== Sus scrofa Acyl-CoA binding domain containing 7 (ACBD7) ==

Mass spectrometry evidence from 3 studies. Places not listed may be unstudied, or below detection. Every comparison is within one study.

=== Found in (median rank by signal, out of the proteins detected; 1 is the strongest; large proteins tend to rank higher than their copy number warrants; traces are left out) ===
- oocytes  rank 340 of 1700 (1 study)
- fermented sausage (Sus scrofa with Lactococcus lactis)  rank 860 of 1900 (1 study)
- cerebral cortex  rank 2600 of 4600 (1 study)